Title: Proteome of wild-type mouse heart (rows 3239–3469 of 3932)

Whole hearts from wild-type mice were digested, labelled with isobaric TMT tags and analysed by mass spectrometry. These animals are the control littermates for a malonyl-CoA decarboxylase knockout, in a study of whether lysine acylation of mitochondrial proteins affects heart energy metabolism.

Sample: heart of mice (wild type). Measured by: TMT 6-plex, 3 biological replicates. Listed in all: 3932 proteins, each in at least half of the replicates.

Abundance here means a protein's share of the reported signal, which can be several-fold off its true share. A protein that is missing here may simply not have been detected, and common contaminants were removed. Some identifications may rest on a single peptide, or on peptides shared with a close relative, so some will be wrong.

  Rhog [P84096] | 11 ppm
  Mmgt1 [Q8K273] | 11 ppm
  Zranb2 [Q9R020] | 11 ppm
  Qki [Q9QYS9] | 11 ppm
  Nup153 [E9Q3G8] | 11 ppm
  Actr10 [Q9QZB7] | 11 ppm
  Kctd12 [A0A0R4J2B2] | 11 ppm
  Osbpl9 [A0A0A6YXH3] | 11 ppm
  Ubxn8 [Q3TTF2] | 11 ppm
  Exosc10 [P56960] | 10 ppm
  Pggt1b [Q8BUY9] | 10 ppm
  Stt3b [A0A0R4J0D3] | 10 ppm
  Tbc1d24 [Q3UUG6] | 10 ppm
  Zc3h11a [A0A0A6YXI9] | 10 ppm
  Cnrip1 [F7C0H6] | 10 ppm
  Abcg2 [A0A0R4J0B6] | 10 ppm
  Tbl2 [Q9R099] | 10 ppm
  2310035C23Rik [E9QM90] | 10 ppm
  Ddx46 [Q569Z5] | 10 ppm
  Kgd4 [Q9CQX8] | 10 ppm
  P01726 Ig lambda-1 chain V region H2020 | 10 ppm
  Gnaq [P21279] | 10 ppm
  Acox3 [Q9EPL9] | 10 ppm
  Dhx36 [Q8VHK9] | 10 ppm
  Sult1a1 [E9QNL5] | 10 ppm
  Reps1 [O54916] | 10 ppm
  Htt [G3X9H5] | 10 ppm
  Rbm8a [Q9CWZ3] | 10 ppm
  Sfxn1 [Q99JR1] | 10 ppm
  Lgalsl [Q8VED9] | 10 ppm
  Rnf214 [Q8BFU3] | 10 ppm
  Hmga1 [P17095] | 10 ppm
  Bst2 [Q8R2Q8] | 10 ppm
  Nup58 [Q8R332] | 10 ppm
  Timm29 [Q8BGX2] | 10 ppm
  Rgs3 [Q9DC04] | 10 ppm
  Rcc2 [Q8BK67] | 10 ppm
  Fxyd1 [Q9Z239] | 10 ppm
  Umps [P13439] | 10 ppm
  Pcdh1 [F7BJK1] | 10 ppm
  Foxn1 [Q61575] | 10 ppm
  Acsl3 [Q9CZW4] | 10 ppm
  Cpe [Q00493] | 10 ppm
  Htatsf1 [Q8BGC0] | 10 ppm
  Prpf31 [Q8CCF0] | 10 ppm
  Pip4k2b [Q80XI4] | 10 ppm
  Creld2 [Q9CYA0] | 10 ppm
  Gm45808 [A0A1B0GSH8] | 10 ppm
  Gosr2 [O35166] | 10 ppm
  Col2a1 [P28481] | 9.9 ppm
  Tor1b [Q9ER41] | 9.9 ppm
  Glb1l [A0A087WPH5] | 9.9 ppm
  Nfib [P97863] | 9.9 ppm
  Isg15 [Q64339] | 9.9 ppm
  Cnot9 [Q9JKY0] | 9.9 ppm
  Vwf [E9QPU1] | 9.8 ppm
  Dhrs7b [Q99J47] | 9.8 ppm
  Pdia5 [Q921X9] | 9.8 ppm
  Wnk1 [P83741] | 9.8 ppm
  Cldn5 [O54942] | 9.8 ppm
  Pxk [Q8BX57] | 9.7 ppm
  Cwc15 [Q9JHS9] | 9.7 ppm
  Ngly1 [Q9JI78] | 9.7 ppm
  Snrpe [P62305] | 9.7 ppm
  Larp7 [Q05CL8] | 9.7 ppm
  Smn1 [P97801] | 9.7 ppm
  Exoc3l1 [Q8BI71] | 9.6 ppm
  Llgl2 [J3QJU5] | 9.6 ppm
  Srf [Q9JM73] | 9.6 ppm
  Nova2 [A0A1W2P872] | 9.6 ppm
  Luzp1 [Q8R4U7] | 9.6 ppm
  P84750 Ig kappa chain V region Mem5 | 9.6 ppm
  Lrrfip1 [Q3UZ39] | 9.5 ppm
  Arglu1 [Q3UL36] | 9.5 ppm
  Rilp [Q5ND29] | 9.5 ppm
  Rcc1 [Q6PFB2] | 9.5 ppm
  Tspan3 [A0A1L1SRJ4] | 9.4 ppm
  Ankle2 [Q6P1H6] | 9.4 ppm
  Klc4 [Q9DBS5] | 9.4 ppm
  Mrm1 [Q99J25] | 9.4 ppm
  Aldh16a1 [A0A1B0GSU0] | 9.4 ppm
  Rsl1d1 [Q8BVY0] | 9.3 ppm
  Lrrc1 [Q80VQ1] | 9.3 ppm
  Pde8b [E9Q4S1] | 9.3 ppm
  Pkia [P63248] | 9.3 ppm
  Maea [Q4VC33] | 9.3 ppm
  Pigk [Q8BL63] | 9.2 ppm
  Jcad [Q5DTX6] | 9.2 ppm
  Gnpda2 [Q9CRC9] | 9.2 ppm
  Lage3 [Q9CR70] | 9.2 ppm
  Upp1 [P52624] | 9.2 ppm
  Serpina6 [Q06770] | 9.2 ppm
  Fkbp14 [P59024] | 9.2 ppm
  Folr2 [Q05685] | 9.2 ppm
  St6galnac1 [Q9QZ39] | 9.2 ppm
  Tsc22d1 [E9QLZ1] | 9.1 ppm
  Golga5 [Q9QYE6] | 9.1 ppm
  Ccdc8 [D3YZV8] | 9.1 ppm
  Ublcp1 [Q8BGR9] | 9.1 ppm
  Apoc4 [Q61268] | 9.1 ppm
  Atp2a1 [Q8R429] | 9 ppm
  Vps28 [Q9D1C8] | 9 ppm
  Brk1 [Q91VR8] | 9 ppm
  Txndc9 [Q9CQ79] | 9 ppm
  Asap2 [E9PX52] | 9 ppm
  Smchd1 [Q6P5D8] | 9 ppm
  Lgals9 [G3X9T7] | 8.9 ppm
  Srp9 [P49962] | 8.9 ppm
  Bri3bp [Q8BXV2] | 8.9 ppm
  Sec63 [Q8VHE0] | 8.9 ppm
  Cars1 [Q9ER72] | 8.9 ppm
  Smpd1 [Q04519] | 8.9 ppm
  Mup3 [P04939] | 8.9 ppm
  Snx12 [Q3V2H3] | 8.9 ppm
  Mgrn1 [Q9D074] | 8.8 ppm
  Tmpo [Q61033] | 8.8 ppm
  Lbh [Q9CX60] | 8.8 ppm
  Ubp1 [Q811S7] | 8.8 ppm
  Ttc7b [A0A1Y7VL44] | 8.8 ppm
  Cggbp1 [Q8BHG9] | 8.8 ppm
  Mical3 [Q8CJ19] | 8.8 ppm
  Tns1 [A0A087WQS0] | 8.7 ppm
  Ndrg1 [Q62433] | 8.7 ppm
  Rpa3 [Q9CQ71] | 8.7 ppm
  Mtr [A6H5Y3] | 8.7 ppm
  Shfl [Q8CAK3] | 8.6 ppm
  Atp6v1g1 [Q9CR51] | 8.6 ppm
  Stx17 [Q9D0I4] | 8.6 ppm
  Clcn7 [O70496] | 8.6 ppm
  Timm17a [Q9Z0V8] | 8.6 ppm
  Mob4 [Q6PEB6] | 8.6 ppm
  Sf3a2 [G3UVU2] | 8.5 ppm
  Colgalt1 [Q8K297] | 8.5 ppm
  Asl [Q91YI0] | 8.5 ppm
  Pnpla2 [Q8BJ56] | 8.5 ppm
  Ctnna2 [E0CXB9] | 8.5 ppm
  Fads3 [Q9JJE7] | 8.4 ppm
  Tanc1 [Q0VGY8] | 8.4 ppm
  Adgrf5 [G5E8Q8] | 8.4 ppm
  Trim7 [Q5NCB7] | 8.4 ppm
  Npc2 [Q9Z0J0] | 8.4 ppm
  Cers4 [Q9D6J1] | 8.4 ppm
  Tcerg1 [Q8CGF7] | 8.4 ppm
  Cep43 [Q66JX5] | 8.3 ppm
  Mief2 [Q5NCS9] | 8.3 ppm
  Gypc [Q78HU7] | 8.3 ppm
  Smu1 [Q3UKJ7] | 8.3 ppm
  Raf1 [Q99N57] | 8.3 ppm
  Stau1 [A2A5S3] | 8.3 ppm
  Apobr [Q8VBT6] | 8.2 ppm
  Ghdc [Q99J23] | 8.2 ppm
  Ppbp [Q9EQI5] | 8.2 ppm
  Osbpl2 [Q8BX94] | 8.2 ppm
  Ermp1 [Q3UVK0] | 8.1 ppm
  Itpr1 [P11881] | 8.1 ppm
  Abraxas2 [Z4YJY0] | 8.1 ppm
  Mto1 [G5E889] | 8.1 ppm
  Snx1 [Q9WV80] | 8.1 ppm
  Actg1 [F8WGM8] | 8.1 ppm
  Stambp [Q9CQ26] | 8.1 ppm
  Gm20521 [D3Z5F7] | 8 ppm
  Ube2h [P62257] | 8 ppm
  Tsnax [Q9QZE7] | 8 ppm
  Pdlim3 [O70209] | 8 ppm
  Tprkb [Q8QZZ7] | 8 ppm
  Hycc1 [Q6P9N1] | 8 ppm
  Cnpy3 [Q9DAU1] | 8 ppm
  Neurl2 [A2A5J5] | 7.9 ppm
  Mprip [Q5SWZ5] | 7.9 ppm
  1110002E22Rik [E0CYV9] | 7.9 ppm
  Scrn1 [Q9CZC8] | 7.9 ppm
  Rpusd4 [Q9CWX4] | 7.9 ppm
  Dcst1 [Q059Y8] | 7.9 ppm
  Gnb4 [P29387] | 7.9 ppm
  Scamp3 [Q3UXS0] | 7.8 ppm
  Dmpk [P54265] | 7.8 ppm
  Ube2g2 [P60605] | 7.8 ppm
  Ddi2 [A2ADY9] | 7.8 ppm
  Myl12a [Q6ZWQ9] | 7.8 ppm
  Ttll4 [Q80UG8] | 7.8 ppm
  Rab28 [Q99KL7] | 7.8 ppm
  Ncbp1 [Q3UYV9] | 7.8 ppm
  Cstf2t [Q8C7E9] | 7.8 ppm
  Srp19 [Q9D104] | 7.8 ppm
  Sntb1 [Q99L88] | 7.8 ppm
  Rbm17 [Q8JZX4] | 7.7 ppm
  Brcc3 [P46737] | 7.7 ppm
  Mrpl54 [Q9CPW3] | 7.7 ppm
  Arhgef12 [F8VQN6] | 7.7 ppm
  Mttp [O08601] | 7.7 ppm
  Stab1 [G3X973] | 7.6 ppm
  Immp1l [Q9CQU8] | 7.6 ppm
  Q9CRC3 UPF0235 protein C15orf40 homolog | 7.6 ppm
  Ddx42 [Q810A7] | 7.6 ppm
  Proc [P33587] | 7.6 ppm
  Map2k6 [P70236] | 7.5 ppm
  Mia2 [A0A1W2P711] | 7.5 ppm
  Ccdc9b [A3KGF9] | 7.5 ppm
  Cdk5rap3 [Q99LM2] | 7.5 ppm
  Ggps1 [Q9WTN0] | 7.5 ppm
  Stx4 [P70452] | 7.5 ppm
  Uqcc4 [Q6RUT7] | 7.4 ppm
  Erlin1 [Q91X78] | 7.4 ppm
  Atp6v0d1 [P51863] | 7.4 ppm
  Niban1 [Q3UW53] | 7.4 ppm
  Phf5a [P83870] | 7.4 ppm
  Fmod [P50608] | 7.4 ppm
  Srrm2 [Q8BTI8] | 7.3 ppm
  Trim3 [D3YUY7] | 7.3 ppm
  Abca8b [Q8K440] | 7.3 ppm
  Ccar2 [Q8VDP4] | 7.3 ppm
  B3glct [Q8BHT6] | 7.2 ppm
  Acbd5 [E9QNH7] | 7.2 ppm
  Dnm1 [P39053] | 7.2 ppm
  Matn2 [A0A0A0MQM7] | 7.1 ppm
  Zbtb8os [Q505B7] | 7.1 ppm
  Clec16a [Q80U30] | 7.1 ppm
  Chchd1 [Q9CQA6] | 7.1 ppm
  Vrk1 [Q80X41] | 7.1 ppm
  Brpf1 [A0A0N4SUT9] | 7.1 ppm
  Esam [Q925F2] | 7 ppm
  Hba [P01942] | 7 ppm
  Pdlim7 [Q3TJD7] | 7 ppm
  Camk2b [Q5SVI1] | 7 ppm
  Srsf10 [Q9R0U0] | 6.9 ppm
  Ppfibp1 [Q8C8U0] | 6.9 ppm
  Mbnl2 [Q8C181] | 6.9 ppm
  Aasdhppt [Q9CQF6] | 6.9 ppm
  Ccdc93 [Q7TQK5] | 6.8 ppm
  Cyp27a1 [Q9DBG1] | 6.8 ppm
  Emilin2 [Q8K482] | 6.8 ppm